# Proteome of whole human iPSC-derived astrocytes with the APOE3/3 genotype under BSA vehicle (1 to 270 of 6765)

Astrocytes were differentiated from human induced pluripotent stem cells carrying the common APOE3/3 genotype, the neutral reference allele for Alzheimer's disease risk. The cells were kept in serum-free astrocyte medium with bovine serum albumin for 48 hours, the vehicle control for oleic acid loading. Whole unfractionated cells were analysed as a reference for lipid droplet and cytosolic fractions. APOE encodes a lipid-transport apolipoprotein that astrocytes make in large amounts in the brain.

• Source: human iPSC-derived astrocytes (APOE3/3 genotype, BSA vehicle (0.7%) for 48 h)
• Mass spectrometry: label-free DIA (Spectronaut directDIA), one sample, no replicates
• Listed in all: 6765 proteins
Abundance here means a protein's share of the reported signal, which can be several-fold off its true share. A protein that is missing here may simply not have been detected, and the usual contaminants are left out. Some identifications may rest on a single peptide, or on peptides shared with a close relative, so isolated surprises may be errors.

| rank | symbol | protein name | share (%) |
| --- | --- | --- | --- |
| 1 | VIM | Vimentin | 8.3 |
| 2 | H2AC20/H2AC18 | Histone H2A type 2-C | 2.6 |
| 3 | H3C1 | Histone H3.1 | 2.6 |
| 4 | H4C1 | Histone H4 | 1.7 |
| 5 | ACTB | Actin, cytoplasmic 1 | 1.6 |
| 6 | CTSD | Cathepsin D | 1.1 |
| 7 | H2BC12/H2BC4 | Histone H2B type 1-K | 1 |
| 8 | ATP5F1A | ATP synthase F(1) complex subunit alpha, mitochondrial | 0.87 |
| 9 | PLEC | Plectin | 0.7 |
| 10 | ANXA2 | Annexin A2 | 0.63 |
| 11 | HSP90B1 | Endoplasmin | 0.62 |
| 12 | LMNA | Prelamin-A/C | 0.57 |
| 13 | TUBA1B | Tubulin alpha-1B chain | 0.56 |
| 14 | PPIB | Peptidyl-prolyl cis-trans isomerase B | 0.54 |
| 15 | ATP5F1B | ATP synthase F(1) complex subunit beta, mitochondrial | 0.51 |
| 16 | PKM | Pyruvate kinase PKM | 0.48 |
| 17 | MDH2 | Malate dehydrogenase, mitochondrial | 0.48 |
| 18 | CALR | Calreticulin | 0.48 |
| 19 | LAMP2 | Lysosome-associated membrane glycoprotein 2 | 0.47 |
| 20 | P4HB | Protein disulfide-isomerase | 0.47 |
| 21 | SLC25A5 | ADP/ATP translocase 2 | 0.46 |
| 22 | SERPINH1 | Serpin H1 | 0.46 |
| 23 | ACTN4 | Alpha-actinin-4 | 0.45 |
| 24 | TUBB4B | Tubulin beta-4B chain | 0.45 |
| 25 | PDIA6 | Protein disulfide-isomerase A6 | 0.42 |
| 26 | EEF1A1 | Elongation factor 1-alpha 1 | 0.41 |
| 27 | PDIA3 | Protein disulfide-isomerase A3 | 0.4 |
| 28 | FN1 | Fibronectin | 0.39 |
| 29 | VDAC1 | Non-selective voltage-gated ion channel VDAC1 | 0.38 |
| 30 | HNRNPA2B1 | Heterogeneous nuclear ribonucleoproteins A2/B1 | 0.38 |
| 31 | HSPA5 | Endoplasmic reticulum chaperone BiP | 0.37 |
| 32 | RTN4 | Reticulon-4 | 0.37 |
| 33 | TIMP3 | Metalloproteinase inhibitor 3 | 0.37 |
| 34 | HSPA8 | Heat shock cognate 71 kDa protein | 0.36 |
| 35 | THY1 | Thy-1 membrane glycoprotein | 0.36 |
| 36 | CKAP4 | Cytoskeleton-associated protein 4 | 0.31 |
| 37 | RPS27A | Ubiquitin-ribosomal protein eS31 fusion protein | 0.31 |
| 38 | GANAB | Neutral alpha-glucosidase AB | 0.3 |
| 39 | HSPD1 | 60 kDa heat shock protein, mitochondrial | 0.3 |
| 40 | CLTC | Clathrin heavy chain 1 | 0.29 |
| 41 | FKBP15 | FK506-binding protein 15 | 0.28 |
| 42 | MYH9 | Myosin-9 | 0.27 |
| 43 | MT-CO2 | Cytochrome c oxidase subunit 2 | 0.26 |
| 44 | TUBB | Tubulin beta chain | 0.25 |
| 45 | ANXA5 | Annexin A5 | 0.25 |
| 46 | HNRNPA1 | Heterogeneous nuclear ribonucleoprotein A1 | 0.23 |
| 47 | CS | Citrate synthase, mitochondrial | 0.23 |
| 48 | MYOF | Myoferlin | 0.23 |
| 49 | CALU | Calumenin | 0.23 |
| 50 | TUFM | Elongation factor Tu, mitochondrial | 0.23 |
| 51 | CANX | Calnexin | 0.22 |
| 52 | AHNAK | Neuroblast differentiation-associated protein AHNAK | 0.22 |
| 53 | HSPA9 | Stress-70 protein, mitochondrial | 0.21 |
| 54 | PRDX3 | Thioredoxin-dependent peroxide reductase, mitochondrial | 0.21 |
| 55 | RPS18 | Small ribosomal subunit protein uS13 | 0.21 |
| 56 | HNRNPC | Heterogeneous nuclear ribonucleoproteins C1/C2 | 0.21 |
| 57 | H1-4 | Histone H1.4 | 0.21 |
| 58 | SNRPD3 | Small nuclear ribonucleoprotein Sm D3 | 0.2 |
| 59 | ACTG1 | Actin, cytoplasmic 2 | 0.2 |
| 60 | PDIA4 | Protein disulfide-isomerase A4 | 0.2 |
| 61 | TXNDC5 | Thioredoxin domain-containing protein 5 | 0.19 |
| 62 | CAVIN1 | Caveolae-associated protein 1 | 0.19 |
| 63 | FUCA1 | Tissue alpha-L-fucosidase | 0.18 |
| 64 | DDOST | Dolichyl-diphosphooligosaccharide--protein glycosyltransferase 48 kDa subunit | 0.18 |
| 65 | LMNB2 | Lamin-B2 | 0.17 |
| 66 | SRSF3 | Serine/arginine-rich splicing factor 3 | 0.17 |
| 67 | GLB1 | Beta-galactosidase | 0.17 |
| 68 | PLD3 | 5'-3' exonuclease PLD3 | 0.17 |
| 69 | GAPDH | Glyceraldehyde-3-phosphate dehydrogenase | 0.16 |
| 70 | TUBA3C/TUBA3D | Tubulin alpha-3C chain | 0.16 |
| 71 | PRDX5 | Peroxiredoxin-5, mitochondrial | 0.16 |
| 72 | YWHAB | 14-3-3 protein beta/alpha | 0.16 |
| 73 | HNRNPU | Heterogeneous nuclear ribonucleoprotein U | 0.16 |
| 74 | HSP90AB1 | Heat shock protein HSP 90-beta | 0.16 |
| 75 | EMILIN1 | EMILIN-1 | 0.15 |
| 76 | ARL6IP5 | PRA1 family protein 3 | 0.15 |
| 77 | PTTG1IP | Pituitary tumor-transforming gene 1 protein-interacting protein | 0.15 |
| 78 | HADHB | Trifunctional enzyme subunit beta, mitochondrial | 0.15 |
| 79 | RAP1B | Ras-related protein Rap-1b | 0.15 |
| 80 | ENO1 | Alpha-enolase | 0.14 |
| 81 | FLNA | Filamin-A | 0.14 |
| 82 | PSMD11 | 26S proteasome non-ATPase regulatory subunit 11 | 0.14 |
| 83 | RPL27 | Large ribosomal subunit protein eL27 | 0.14 |
| 84 | RPN1 | Dolichyl-diphosphooligosaccharide--protein glycosyltransferase subunit 1 | 0.14 |
| 85 | CD44 | CD44 antigen | 0.14 |
| 86 | VCP | Transitional endoplasmic reticulum ATPase | 0.14 |
| 87 | HTRA1 | Serine protease HTRA1 | 0.14 |
| 88 | LGALS1 | Galectin-1 | 0.14 |
| 89 | CTSB | Cathepsin B | 0.13 |
| 90 | ILF3 | Interleukin enhancer-binding factor 3 | 0.13 |
| 91 | RPL27A | Large ribosomal subunit protein uL15 | 0.13 |
| 92 | COL6A1 | Collagen alpha-1(VI) chain | 0.12 |
| 93 | RDX | Radixin | 0.12 |
| 94 | RPL6 | Large ribosomal subunit protein eL6 | 0.12 |
| 95 | HP1BP3 | Heterochromatin protein 1-binding protein 3 | 0.12 |
| 96 | LAMP1 | Lysosome-associated membrane glycoprotein 1 | 0.12 |
| 97 | TMEM43 | Transmembrane protein 43 | 0.12 |
| 98 | CYB5R3 | NADH-cytochrome b5 reductase 3 | 0.12 |
| 99 | FKBP10 | Peptidyl-prolyl cis-trans isomerase FKBP10 | 0.12 |
| 100 | GNB2 | Guanine nucleotide-binding protein G(I)/G(S)/G(T) subunit beta-2 | 0.12 |
| 101 | CAV1 | Caveolin-1 | 0.12 |
| 102 | NME2 | Nucleoside diphosphate kinase B | 0.11 |
| 103 | SCARB2 | Lysosome membrane protein 2 | 0.11 |
| 104 | PON2 | Serum paraoxonase/arylesterase 2 | 0.11 |
| 105 | HNRNPD | Heterogeneous nuclear ribonucleoprotein D0 | 0.11 |
| 106 | NT5E | 5'-nucleotidase | 0.11 |
| 107 | HADHA | Trifunctional enzyme subunit alpha, mitochondrial | 0.11 |
| 108 | RAB7A | Ras-related protein Rab-7a | 0.11 |
| 109 | HSPB1 | Heat shock protein beta-1 | 0.11 |
| 110 | RAB11B | Ras-related protein Rab-11B | 0.11 |
| 111 | LMAN2 | Vesicular integral-membrane protein VIP36 | 0.11 |
| 112 | EPHX1 | Epoxide hydrolase 1 | 0.11 |
| 113 | MGST3 | Glutathione S-transferase 3, mitochondrial | 0.11 |
| 114 | GSTP1 | Glutathione S-transferase P | 0.11 |
| 115 | CAVIN2 | Caveolae-associated protein 2 | 0.11 |
| 116 | MOXD1 | DBH-like monooxygenase protein 1 | 0.1 |
| 117 | TPI1 | Triosephosphate isomerase | 0.1 |
| 118 | RAB1B | Ras-related protein Rab-1B | 0.1 |
| 119 | DLST | Dihydrolipoyllysine-residue succinyltransferase component of 2-oxoglutarate dehydrogenase complex, mitochondrial | 0.1 |
| 120 | PDHA1 | Pyruvate dehydrogenase E1 component subunit alpha, somatic form, mitochondrial | 0.1 |
| 121 | VDAC3 | Non-selective voltage-gated ion channel VDAC3 | 0.1 |
| 122 | RPL23 | Large ribosomal subunit protein uL14 | 0.1 |
| 123 | HSP90AA1 | Heat shock protein HSP 90-alpha | 0.1 |
| 124 | ITGB1 | Integrin beta-1 | 0.1 |
| 125 | RPS16 | Small ribosomal subunit protein uS9 | 0.1 |
| 126 | SLC25A1 | Tricarboxylate transport protein, mitochondrial | 0.1 |
| 127 | HSPE1 | 10 kDa heat shock protein, mitochondrial | 0.1 |
| 128 | SURF4 | Surfeit locus protein 4 | 0.1 |
| 129 | ACTA2 | Actin, aortic smooth muscle | 0.099 |
| 130 | PPIA | Peptidyl-prolyl cis-trans isomerase A | 0.099 |
| 131 | RPL4 | Large ribosomal subunit protein uL4 | 0.098 |
| 132 | HNRNPK | Heterogeneous nuclear ribonucleoprotein K | 0.097 |
| 133 | HEXA | Beta-hexosaminidase subunit alpha | 0.096 |
| 134 | VDAC2 | Non-selective voltage-gated ion channel VDAC2 | 0.095 |
| 135 | ERP44 | Endoplasmic reticulum resident protein 44 | 0.095 |
| 136 | TGFBI | Transforming growth factor-beta-induced protein ig-h3 | 0.095 |
| 137 | APMAP | Adipocyte plasma membrane-associated protein | 0.095 |
| 138 | ATP5MF | ATP synthase F(0) complex subunit f, mitochondrial | 0.094 |
| 139 | CLTCL1 | Clathrin heavy chain 2 | 0.094 |
| 140 | LRRC59 | Leucine-rich repeat-containing protein 59 | 0.094 |
| 141 | GOT2 | Aspartate aminotransferase, mitochondrial | 0.094 |
| 142 | RPL8 | Large ribosomal subunit protein uL2 | 0.092 |
| 143 | ANXA1 | Annexin A1 | 0.092 |
| 144 | RPS9 | Small ribosomal subunit protein uS4 | 0.092 |
| 145 | ACO2 | Aconitate hydratase, mitochondrial | 0.092 |
| 146 | TMED10 | Transmembrane emp24 domain-containing protein 10 | 0.092 |
| 147 | SRSF1 | Serine/arginine-rich splicing factor 1 | 0.092 |
| 148 | RAB2A | Ras-related protein Rab-2A | 0.091 |
| 149 | HSPA1A/HSPA1B | Heat shock 70 kDa protein 1A | 0.09 |
| 150 | MVP | Major vault protein | 0.09 |
| 151 | NPM1 | Nucleophosmin | 0.09 |
| 152 | PFN1 | Profilin-1 | 0.088 |
| 153 | FAM227A | Protein FAM227A | 0.088 |
| 154 | NPC2 | NPC intracellular cholesterol transporter 2 | 0.087 |
| 155 | RPS15A | Small ribosomal subunit protein uS8 | 0.087 |
| 156 | UNC5B | Netrin receptor UNC5B | 0.086 |
| 157 | GLUD1 | Glutamate dehydrogenase 1, mitochondrial | 0.086 |
| 158 | RPL14 | Large ribosomal subunit protein eL14 | 0.086 |
| 159 | MELTF | Melanotransferrin | 0.085 |
| 160 | PHB2 | Prohibitin-2 | 0.085 |
| 161 | SLC25A4 | ADP/ATP translocase 1 | 0.084 |
| 162 | MACROH2A1 | Core histone macro-H2A.1 | 0.084 |
| 163 | COL14A1 | Collagen alpha-1(XIV) chain | 0.084 |
| 164 | FAU | Ubiquitin-like FUBI-ribosomal protein eS30 fusion protein | 0.084 |
| 165 | SLC25A3 | Solute carrier family 25 member 3 | 0.083 |
| 166 | HEXB | Beta-hexosaminidase subunit beta | 0.083 |
| 167 | PGK1 | Phosphoglycerate kinase 1 | 0.083 |
| 168 | HNRNPM | Heterogeneous nuclear ribonucleoprotein M | 0.082 |
| 169 | COL8A1 | Collagen alpha-1(VIII) chain | 0.081 |
| 170 | RPL28 | Large ribosomal subunit protein eL28 | 0.08 |
| 171 | RPN2 | Dolichyl-diphosphooligosaccharide--protein glycosyltransferase subunit 2 | 0.079 |
| 172 | RPS13 | Small ribosomal subunit protein uS15 | 0.079 |
| 173 | PRKCSH | Glucosidase 2 subunit beta | 0.078 |
| 174 | FBN1 | Fibrillin-1 | 0.078 |
| 175 | SSBP1 | Single-stranded DNA-binding protein, mitochondrial | 0.078 |
| 176 | GAA | Lysosomal alpha-glucosidase | 0.078 |
| 177 | CLASP1 | CLIP-associating protein 1 | 0.078 |
| 178 | RPS14 | Small ribosomal subunit protein uS11 | 0.078 |
| 179 | PLBD2 | Putative phospholipase B-like 2 | 0.077 |
| 180 | TNPO1 | Transportin-1 | 0.077 |
| 181 | RPS8 | Small ribosomal subunit protein eS8 | 0.077 |
| 182 | COL6A2 | Collagen alpha-2(VI) chain | 0.074 |
| 183 | RPS7 | Small ribosomal subunit protein eS7 | 0.074 |
| 184 | AP2A1 | AP-2 complex subunit alpha-1 | 0.074 |
| 185 | RPS25 | Small ribosomal subunit protein eS25 | 0.074 |
| 186 | HNRNPUL2 | Heterogeneous nuclear ribonucleoprotein U-like protein 2 | 0.073 |
| 187 | PABPC1 | Polyadenylate-binding protein 1 | 0.073 |
| 188 | AK3 | GTP:AMP phosphotransferase AK3, mitochondrial | 0.073 |
| 189 | ERGIC1 | Endoplasmic reticulum-Golgi intermediate compartment protein 1 | 0.072 |
| 190 | PGAM1 | Phosphoglycerate mutase 1 | 0.072 |
| 191 | MYH10 | Myosin-10 | 0.072 |
| 192 | ECH1 | Delta(3,5)-Delta(2,4)-dienoyl-CoA isomerase, mitochondrial | 0.072 |
| 193 | NT5DC3 | 5'-nucleotidase domain-containing protein 3 | 0.071 |
| 194 | TPP1 | Tripeptidyl-peptidase 1 | 0.071 |
| 195 | PEBP1 | Phosphatidylethanolamine-binding protein 1 | 0.071 |
| 196 | LRPPRC | Leucine-rich PPR motif-containing protein, mitochondrial | 0.071 |
| 197 | TUBB2A | Tubulin beta-2A chain | 0.071 |
| 198 | BSG | Basigin | 0.07 |
| 199 | UQCRFS1 | Cytochrome b-c1 complex subunit Rieske, mitochondrial | 0.07 |
| 200 | TSPO | Translocator protein | 0.07 |
| 201 | GNAI2 | Guanine nucleotide-binding protein G(i) subunit alpha-2 | 0.07 |
| 202 | RPL7 | Large ribosomal subunit protein uL30 | 0.07 |
| 203 | DDX17 | Probable ATP-dependent RNA helicase DDX17 | 0.069 |
| 204 | PRDX1 | Peroxiredoxin-1 | 0.069 |
| 205 | ALDH7A1 | Alpha-aminoadipic semialdehyde dehydrogenase | 0.069 |
| 206 | RRAS | Ras-related protein R-Ras | 0.068 |
| 207 | NCL | Nucleolin | 0.068 |
| 208 | RPL18 | Large ribosomal subunit protein eL18 | 0.068 |
| 209 | RPL7A | Large ribosomal subunit protein eL8 | 0.067 |
| 210 | HNRNPA3 | Heterogeneous nuclear ribonucleoprotein A3 | 0.067 |
| 211 | RPL31 | Large ribosomal subunit protein eL31 | 0.066 |
| 212 | RPLP0 | Large ribosomal subunit protein uL10 | 0.066 |
| 213 | MYO1B | Unconventional myosin-Ib | 0.066 |
| 214 | MRC2 | C-type mannose receptor 2 | 0.066 |
| 215 | PRDX2 | Peroxiredoxin-2 | 0.065 |
| 216 | P4HA2 | Prolyl 4-hydroxylase subunit alpha-2 | 0.065 |
| 217 | ACTN1 | Alpha-actinin-1 | 0.064 |
| 218 | PRKDC | DNA-dependent protein kinase catalytic subunit | 0.064 |
| 219 | COL6A3 | Collagen alpha-3(VI) chain | 0.064 |
| 220 | PYGB | Glycogen phosphorylase, brain form | 0.064 |
| 221 | UGGT1 | UDP-glucose:glycoprotein glucosyltransferase 1 | 0.064 |
| 222 | ATP5F1C | ATP synthase F(1) complex subunit gamma, mitochondrial | 0.064 |
| 223 | RAC1 | Ras-related C3 botulinum toxin substrate 1 | 0.063 |
| 224 | CORO1C | Coronin-1C | 0.063 |
| 225 | HNRNPH1 | Heterogeneous nuclear ribonucleoprotein H | 0.062 |
| 226 | MOGS | Mannosyl-oligosaccharide glucosidase | 0.062 |
| 227 | GNS | N-acetylglucosamine-6-sulfatase | 0.062 |
| 228 | PLPP3 | Phospholipid phosphatase 3 | 0.062 |
| 229 | ATL3 | Atlastin-3 | 0.062 |
| 230 | H3-7 | Histone H3-7 | 0.062 |
| 231 | ESYT1 | Extended synaptotagmin-1 | 0.062 |
| 232 | ECHS1 | Enoyl-CoA hydratase, mitochondrial | 0.061 |
| 233 | NONO | Non-POU domain-containing octamer-binding protein | 0.061 |
| 234 | ILF2 | Interleukin enhancer-binding factor 2 | 0.061 |
| 235 | ACAT1 | Acetyl-CoA acetyltransferase, mitochondrial | 0.061 |
| 236 | RPL5 | Large ribosomal subunit protein uL18 | 0.061 |
| 237 | ITPRIPL2 | Inositol 1,4,5-trisphosphate receptor-interacting protein-like 2 | 0.061 |
| 238 | DECR1 | 2,4-dienoyl-CoA reductase [(3E)-enoyl-CoA-producing], mitochondrial | 0.061 |
| 239 | AP2M1 | AP-2 complex subunit mu | 0.06 |
| 240 | SSR1 | Translocon-associated protein subunit alpha | 0.06 |
| 241 | MTCH2 | Mitochondrial carrier homolog 2 | 0.06 |
| 242 | PLOD3 | Multifunctional procollagen lysine hydroxylase and glycosyltransferase LH3 | 0.059 |
| 243 | PRCP | Lysosomal Pro-X carboxypeptidase | 0.059 |
| 244 | RPS4X | Small ribosomal subunit protein eS4, X isoform | 0.059 |
| 245 | TMED9 | Transmembrane emp24 domain-containing protein 9 | 0.059 |
| 246 | FH | Fumarate hydratase, mitochondrial | 0.058 |
| 247 | NES | Nestin | 0.058 |
| 248 | COL2A1 | Collagen alpha-1(II) chain | 0.058 |
| 249 | RPL12 | Large ribosomal subunit protein uL11 | 0.058 |
| 250 | ABCD1 | ATP-binding cassette sub-family D member 1 | 0.058 |
| 251 | LAMC1 | Laminin subunit gamma-1 | 0.057 |
| 252 | MYL12B/MYL12A | Myosin regulatory light chain 12B | 0.057 |
| 253 | FBN2 | Fibrillin-2 | 0.057 |
| 254 | ASAH1 | Acid ceramidase | 0.056 |
| 255 | COX4I1 | Cytochrome c oxidase subunit 4 isoform 1, mitochondrial | 0.056 |
| 256 | ETFA | Electron transfer flavoprotein subunit alpha, mitochondrial | 0.056 |
| 257 | RPS24 | Small ribosomal subunit protein eS24 | 0.056 |
| 258 | LGALS3BP | Galectin-3-binding protein | 0.056 |
| 259 | SDCBP | Syntenin-1 | 0.056 |
| 260 | CCT3 | T-complex protein 1 subunit gamma | 0.056 |
| 261 | MCUR1 | Mitochondrial calcium uniporter regulator 1 | 0.056 |
| 262 | RPL26 | Large ribosomal subunit protein uL24 | 0.055 |
| 263 | PDHB | Pyruvate dehydrogenase E1 component subunit beta, mitochondrial | 0.055 |
| 264 | RPS28 | Small ribosomal subunit protein eS28 | 0.055 |
| 265 | ATP1A2 | Sodium/potassium-transporting ATPase subunit alpha-2 | 0.055 |
| 266 | EFTUD2 | 116 kDa U5 small nuclear ribonucleoprotein component | 0.055 |
| 267 | CKAP5 | Cytoskeleton-associated protein 5 | 0.055 |
| 268 | PPP2R5E | Serine/threonine-protein phosphatase 2A 56 kDa regulatory subunit epsilon isoform | 0.055 |
| 269 | P4HA1 | Prolyl 4-hydroxylase subunit alpha-1 | 0.055 |
| 270 | CFL1 | Cofilin-1 | 0.054 |

Vimentin, an intermediate filament typical of immature and reactive astrocytes, is the most abundant protein, ahead of histones and actin. ER-lumen chaperones and folding enzymes (endoplasmin, BiP, calreticulin, several protein disulfide-isomerases, and the collagen chaperone SERPINH1) rank high, as do lysosomal cathepsin D and LAMP2 and the secreted matrix-related proteins fibronectin and TIMP3. THY1 and fibronectin, typical of fibroblast-like cells, rank high, while no classic astrocyte marker such as GFAP is among the most abundant proteins, so the culture may be less astrocyte-like than its name suggests. Values are shares of the total measured protein signal, not absolute amounts. These cells are stem-cell derived and may not match mature brain astrocytes in every respect.